# ybhG UPF0194 membrane protein YbhG, Escherichia coli

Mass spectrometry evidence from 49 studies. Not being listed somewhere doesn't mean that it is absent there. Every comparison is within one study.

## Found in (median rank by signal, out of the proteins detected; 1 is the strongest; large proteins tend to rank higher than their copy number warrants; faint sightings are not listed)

biofilm [rank 700 of 2100 (2 studies, 630 to 780)]
cultured cells (Escherichia coli with Escherichia phage hildybeyeler) [rank 830 of 2400 (1 study)]
cultured cells (Escherichia coli with Piromyces finnis) [rank 760 of 1600 (1 study)]
cultured cells [rank 860 of 1900 (38 studies, middle half 760 to 1100)]
adhered cells [rank 640 of 950 (1 study)]
cultured cells (Escherichia coli with Escherichia virus T7) [rank 1100 of 2700 (1 study)]

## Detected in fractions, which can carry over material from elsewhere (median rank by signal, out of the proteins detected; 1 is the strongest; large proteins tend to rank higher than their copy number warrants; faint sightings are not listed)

cultured cells, outer membrane [rank 72 of 400 (1 study)]
cultured cells, Tris/Triton X-100-soluble fraction [rank 140 of 820 (1 study)]
cultured cells, membrane vesicles, gradient fraction 5 [rank 220 of 2000 (1 study)]
cultured cells, membrane vesicles, gradient fraction 4 [rank 220 of 2000 (1 study)]
cultured cells, membrane vesicles, gradient fraction 6 [rank 240 of 2000 (1 study)]
cultured cells, membranes [rank 250 of 1600 (2 studies, 200 to 300)]
cultured cells, membrane vesicles, gradient fraction 7 [rank 290 of 2000 (1 study)]
cultured cells, membrane vesicles, gradient fraction 3 [rank 270 of 1600 (1 study)]
cultured cells, membrane vesicles, gradient fraction 11 [rank 360 of 1900 (1 study)]
cultured cells, membrane vesicles, gradient fraction 8 [rank 380 of 2000 (1 study)]
cultured cells, membrane vesicles [rank 340 of 1500 (1 study)]
cultured cells, insoluble fraction [rank 440 of 2000 (2 studies, 340 to 530)]

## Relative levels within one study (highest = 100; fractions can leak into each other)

fractions of cultured cells: membrane vesicles, gradient fraction 4 100, membrane vesicles, gradient fraction 5 93, membrane vesicles, gradient fraction 6 82, membrane vesicles, gradient fraction 3 76, down to membrane vesicles 48
fractions of cultured cells: Tris/Triton X-100-soluble fraction 100, Tris/SDS-soluble fraction 45

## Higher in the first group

Escherichia coli K-12 cells | editing-deficient IleRS vs wild-type IleRS, both with clpB deletion and valine added | 2.5× (n=4)
Escherichia coli K-12 cells | editing-deficient IleRS vs wild-type IleRS, both with clpB deletion and norvaline added | 2.1× (n=4)
Escherichia coli K-12 cells | valine added vs no addition, editing-deficient IleRS with clpB deletion | 2.2× (n=4)
Escherichia coli K-12 cells | norvaline added vs no addition, editing-deficient IleRS with clpB deletion | 1.8× (n=4); this study has 2 more such comparisons
Escherichia coli W3110 Δrha cells carrying a rhamnose-inducible expression vector, grown in LB | periplasmic hGH production (Hbp signal peptide) vs empty vector | 1.9× (n=3)
Escherichia coli W3110 Δrha cells carrying a rhamnose-inducible expression vector, grown in LB | periplasmic hGH production (OmpA signal peptide) vs empty vector | 2.2× (n=3)
Escherichia coli K-12 DH5α cells grown in M9LB medium | exponential phase vs lag phase | 1.3× (n=3)
Escherichia coli K-12 DH5α cells grown in M9LB medium | early stationary phase vs exponential phase | 1.6× (n=3)
Escherichia coli BW25113 cells grown in Mueller Hinton broth, exponential phase | tolC ybjP double deletion vs wild type, exponential phase | 2.3× (n=3)
Escherichia coli BW25113 cells grown in Mueller Hinton broth, stationary phase | tolC ybjP double deletion vs wild type, stationary phase | 2.2× (n=3)

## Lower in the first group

Escherichia coli K-12 MG1655 cells grown in MOPS glucose minimal medium | aerobic vs anaerobic growth, wild type | 2.2× (n=3)
Escherichia coli K-12 cells growing in LB | 90 min outgrowth vs stationary phase (0 min) | 2.1× (n=2)
Escherichia coli K-12 MG1655 cells grown in Gutnick minimal medium and nitrogen-starved for 24 h | hfq deletion vs wild type | 1.8× (n=3)
Escherichia coli ATCC 25922 grown to early stationary phase in Mueller-Hinton broth | nitroxoline-resistant mutant M7 vs wild type | 1.7× (n=4)
engineered formatotrophic Escherichia coli K4 strains carrying the mevalonate pathway plasmid | evolved K4Me1 vs K4e parental strain, during mevalonate production | 1.7× (n=4)
engineered formatotrophic Escherichia coli K4 strains carrying the mevalonate pathway plasmid | evolved K4Me2 vs K4e parental strain, during mevalonate production | 1.9× (n=4)
Escherichia coli BLR(DE3) cells grown in Luria Bertani broth | stationary phase (22 h) vs exponential phase (3 h) | 4.2× (n=5)
soluble fraction of E. coli delta metC cells grown in minimal medium to stationary phase | Resc4 expression vs natural metC expression | 3.3× (n=3)

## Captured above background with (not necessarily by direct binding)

anti-FLAG pull-downs of peptidisc-reconstituted membrane proteome from Escherichia coli K-12 cells | PpiD-SPA pull-down vs control pull-down | 6.1× (n=6)

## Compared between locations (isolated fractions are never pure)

Escherichia coli K-12 MG1655 cells grown in LB to early stationary phase | Tris/Triton X-100-soluble fraction vs Tris-soluble fraction | quantified only in Triton-soluble (n=3)
Escherichia coli K-12 MG1655 cells grown in LB to early stationary phase | Tris/SDS-soluble fraction vs Tris-soluble fraction | quantified only in SDS-soluble (n=3)